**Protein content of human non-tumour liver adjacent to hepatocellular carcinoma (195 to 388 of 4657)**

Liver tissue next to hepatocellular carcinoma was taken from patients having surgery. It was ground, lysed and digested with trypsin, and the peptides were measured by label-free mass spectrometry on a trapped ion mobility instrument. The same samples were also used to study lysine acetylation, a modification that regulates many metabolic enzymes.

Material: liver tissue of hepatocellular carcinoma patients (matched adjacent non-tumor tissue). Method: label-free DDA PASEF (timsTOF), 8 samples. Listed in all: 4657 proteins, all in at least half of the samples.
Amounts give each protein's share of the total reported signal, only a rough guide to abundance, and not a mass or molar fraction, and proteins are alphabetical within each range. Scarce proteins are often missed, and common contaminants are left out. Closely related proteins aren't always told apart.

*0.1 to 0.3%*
- ACADS – Short-chain specific acyl-CoA dehydrogenase, mitochondrial
- AHCY – Adenosylhomocysteinase
- AKR1C1 – Aldo-keto reductase family 1 member C1
- ALDH9A1 – 4-trimethylaminobutyraldehyde dehydrogenase
- C4A – Complement C4-A
- DBI – Acyl-CoA-binding protein
- GLYAT – Glycine N-acyltransferase
- LGALS1 – Galectin-1
- MAT1A – S-adenosylmethionine synthase isoform type-1
- MSN – Moesin
- NADK2 – NAD kinase 2, mitochondrial
- PDIA6 – Protein disulfide-isomerase A6
- PLEC – Plectin
- PSME1 – Proteasome activator complex subunit 1
- UGDH – UDP-glucose 6-dehydrogenase

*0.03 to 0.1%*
- ABHD14B – Putative protein-lysine deacylase ABHD14B
- ACADM – Medium-chain specific acyl-CoA dehydrogenase, mitochondrial
- ACOT1 – Acyl-coenzyme A thioesterase 1
- ACOX1 – Peroxisomal acyl-coenzyme A oxidase 1
- ACSL5 – Long-chain-fatty-acid--CoA ligase 5
- ACSM2B – Acyl-coenzyme A synthetase ACSM2B, mitochondrial
- AK2 – Adenylate kinase 2, mitochondrial
- AK3 – GTP:AMP phosphotransferase AK3, mitochondrial
- AKR1C4 – Aldo-keto reductase family 1 member C4
- AKR1D1 – Aldo-keto reductase family 1 member D1
- ALAD – Delta-aminolevulinic acid dehydratase
- ALDH1B1 – Aldehyde dehydrogenase X, mitochondrial
- ALDH5A1 – Succinate-semialdehyde dehydrogenase, mitochondrial
- ALDH8A1 – 2-aminomuconic semialdehyde dehydrogenase
- ALDOA – Fructose-bisphosphate aldolase A
- ANXA5 – Annexin A5
- APMAP – Adipocyte plasma membrane-associated protein
- ARHGDIA – Rho GDP-dissociation inhibitor 1
- ATP1A1 – Sodium/potassium-transporting ATPase subunit alpha-1
- ATP5F1C – ATP synthase F(1) complex subunit gamma, mitochondrial
- ATP5PD – ATP synthase peripheral stalk subunit d, mitochondrial
- ATP5PO – ATP synthase peripheral stalk subunit OSCP, mitochondrial
- BAAT – Bile acid-CoA:amino acid N-acyltransferase
- BDH1 – D-beta-hydroxybutyrate dehydrogenase, mitochondrial
- BHMT2 – S-methylmethionine--homocysteine S-methyltransferase BHMT2
- C11orf54 – Ester hydrolase C11orf54
- CALM3 – Calmodulin-3
- CAP1 – Adenylyl cyclase-associated protein 1
- CCT5 – T-complex protein 1 subunit epsilon
- CCT8 – T-complex protein 1 subunit theta
- CFH – Complement factor H
- CMBL – Carboxymethylenebutenolidase homolog
- COL14A1 – Collagen alpha-1(XIV) chain
- COL6A3 – Collagen alpha-3(VI) chain
- COPA – Coatomer subunit alpha
- COX4I1 – Cytochrome c oxidase subunit 4 isoform 1, mitochondrial
- CPT2 – Carnitine O-palmitoyltransferase 2, mitochondrial
- CRAT – Carnitine O-acetyltransferase
- CRYL1 – Lambda-crystallin homolog
- CSTB – Cystatin-B
- CTH – Cystathionine gamma-lyase
- CTSB – Cathepsin B
- CYB5R3 – NADH-cytochrome b5 reductase 3
- CYP1A2 – Cytochrome P450 1A2
- CYP2A6 – Cytochrome P450 2A6
- CYP2C8 – Cytochrome P450 2C8
- CYP2D6 – Cytochrome P450 2D6
- CYP2E1 – Cytochrome P450 2E1
- CYP3A4 – Cytochrome P450 3A4
- CYP3A5 – Cytochrome P450 3A5
- CYP4A11 – Cytochrome P450 4A11
- DLD – Dihydrolipoyl dehydrogenase, mitochondrial
- DMGDH – Dimethylglycine dehydrogenase, mitochondrial
- DPYS – Dihydropyrimidinase
- DYNC1H1 – Cytoplasmic dynein 1 heavy chain 1
- ECH1 – Delta(3,5)-Delta(2,4)-dienoyl-CoA isomerase, mitochondrial
- ECI1 – Enoyl-CoA delta isomerase 1, mitochondrial
- ECI2 – Enoyl-CoA delta isomerase 2
- EEF1G – Elongation factor 1-gamma
- ENO3 – Beta-enolase
- ERP29 – Endoplasmic reticulum resident protein 29
- ESD – S-formylglutathione hydrolase
- FGA – Fibrinogen alpha chain
- FGB – Fibrinogen beta chain
- FGG – Fibrinogen gamma chain
- FN1 – Fibronectin
- GATD3 – Glutamine amidotransferase-like class 1 domain-containing protein 3, mitochondrial
- GBE1 – 1,4-alpha-glucan-branching enzyme
- GC – Vitamin D-binding protein
- GLDC – Glycine dehydrogenase (decarboxylating), mitochondrial
- GNAI2 – Guanine nucleotide-binding protein G(i) subunit alpha-2
- GNMT – Glycine N-methyltransferase
- GPD1 – Glycerol-3-phosphate dehydrogenase [NAD(+)], cytoplasmic
- GPT – Alanine aminotransferase 1
- GSTK1 – Glutathione S-transferase kappa 1
- H2AC14 – Histone H2A type 1-J
- H2BC13 – Histone H2B type 1-L
- H6PD – GDH/6PGL endoplasmic bifunctional protein
- HAAO – 3-hydroxyanthranilate 3,4-dioxygenase
- HADH – Hydroxyacyl-coenzyme A dehydrogenase, mitochondrial
- HAGH – Hydroxyacylglutathione hydrolase, mitochondrial
- HIBADH – 3-hydroxyisobutyrate dehydrogenase, mitochondrial
- HMGCL – Hydroxymethylglutaryl-CoA lyase, mitochondrial
- HNRNPA2B1 – Heterogeneous nuclear ribonucleoproteins A2/B1
- HNRNPK – Heterogeneous nuclear ribonucleoprotein K
- HPX – Hemopexin
- HSD11B1 – 11-beta-hydroxysteroid dehydrogenase 1
- HSDL2 – Hydroxysteroid dehydrogenase-like protein 2
- HSPA1B – Heat shock 70 kDa protein 1B
- HSPG2 – Basement membrane-specific heparan sulfate proteoglycan core protein
- HYOU1 – Hypoxia up-regulated protein 1
- IGHA1 – Immunoglobulin heavy constant alpha 1
- IGHG2 – Immunoglobulin heavy constant gamma 2
- IGL1 – Immunoglobulin lambda-1 light chain
- IGLC2 – Immunoglobulin lambda constant 2
- IMMT – MICOS complex subunit MIC60
- IQGAP1 – Ras GTPase-activating-like protein IQGAP1
- IVD – Isovaleryl-CoA dehydrogenase, mitochondrial
- KHK – Ketohexokinase
- LCP1 – Plastin-2
- LMAN1 – Protein ERGIC-53
- LRP1 – Prolow-density lipoprotein receptor-related protein 1
- LRPPRC – Leucine-rich PPR motif-containing protein, mitochondrial
- MAOA – Amine oxidase [flavin-containing] A
- MIF – Macrophage migration inhibitory factor
- MMUT – Methylmalonyl-CoA mutase, mitochondrial
- MTCH2 – Mitochondrial carrier homolog 2
- NDRG2 – Protein NDRG2
- NIPSNAP1 – Protein NipSnap homolog 1
- NIT2 – Omega-amidase NIT2
- NME2 – Nucleoside diphosphate kinase B
- NNMT – Nicotinamide N-methyltransferase
- NOP58 – Nucleolar protein 58
- PAH – Phenylalanine-4-hydroxylase
- PARK7 – Parkinson disease protein 7
- PBLD – Phenazine biosynthesis-like domain-containing protein
- PCBP1 – Poly(rC)-binding protein 1
- PCCA – Propionyl-CoA carboxylase alpha chain, mitochondrial
- PCCB – Propionyl-CoA carboxylase beta chain, mitochondrial
- PFKL – ATP-dependent 6-phosphofructokinase, liver type
- PGD – 6-phosphogluconate dehydrogenase, decarboxylating
- PGRMC1 – Membrane-associated progesterone receptor component 1
- PHB1 – Prohibitin 1
- PHB2 – Prohibitin-2
- PHGDH – D-3-phosphoglycerate dehydrogenase
- PIPOX – Peroxisomal sarcosine oxidase
- PKLR – Pyruvate kinase PKLR
- PKM – Pyruvate kinase PKM
- PLS3 – Plastin-3
- PNPO – Pyridoxine-5'-phosphate oxidase
- PON3 – Serum paraoxonase/lactonase 3
- POR – NADPH--cytochrome P450 reductase
- PRDX2 – Peroxiredoxin-2
- PRDX4 – Peroxiredoxin-4
- PRDX5 – Peroxiredoxin-5, mitochondrial
- PRKCSH – Glucosidase 2 subunit beta
- PRKDC – DNA-dependent protein kinase catalytic subunit
- PTGR1 – Prostaglandin reductase 1
- QDPR – Dihydropteridine reductase
- RACK1 – Small ribosomal subunit protein RACK1
- RGN – Regucalcin
- RNH1 – Ribonuclease inhibitor
- RPL5 – Large ribosomal subunit protein uL18
- RPN2 – Dolichyl-diphosphooligosaccharide--protein glycosyltransferase subunit 2
- RPS3 – Small ribosomal subunit protein uS3
- RPSA – Small ribosomal subunit protein uS2
- RTN4 – Reticulon-4
- S100A9 – Protein S100-A9
- SARDH – Sarcosine dehydrogenase, mitochondrial
- SEC14L2 – SEC14-like protein 2
- SHMT2 – Serine hydroxymethyltransferase, mitochondrial
- SLC25A3 – Solute carrier family 25 member 3
- SLC25A6 – ADP/ATP translocase 3
- SLC27A2 – Long-chain fatty acid transport protein 2
- SND1 – Staphylococcal nuclease domain-containing protein 1
- SUCLG2 – Succinate--CoA ligase [GDP-forming] subunit beta, mitochondrial
- TAGLN – Transgelin
- TALDO1 – Transaldolase
- TGM2 – Protein-glutamine gamma-glutamyltransferase 2
- TKT – Transketolase
- TPM4 – Tropomyosin alpha-4 chain
- TPP1 – Tripeptidyl-peptidase 1
- TUBB4B – Tubulin beta-4B chain
- TXN – Thioredoxin
- TXNDC5 – Thioredoxin domain-containing protein 5
- UBA1 – Ubiquitin-like modifier-activating enzyme 1
- UGT1A4 – UDP-glucuronosyltransferase 1A4
- UGT1A6 – UDP-glucuronosyltransferase 1A6
- UGT2B10 – UDP-glucuronosyltransferase 2B10
- UGT2B4 – UDP-glucuronosyltransferase 2B4
- UGT2B7 – UDP-glucuronosyltransferase 2B7
- UPB1 – Beta-ureidopropionase
- UQCRC1 – Cytochrome b-c1 complex subunit 1, mitochondrial
- UQCRC2 – Cytochrome b-c1 complex subunit 2, mitochondrial
- UROC1 – Urocanate hydratase
- VCL – Vinculin
- VCP – Transitional endoplasmic reticulum ATPase
- VDAC1 – Non-selective voltage-gated ion channel VDAC1
- WDR1 – WD repeat-containing protein 1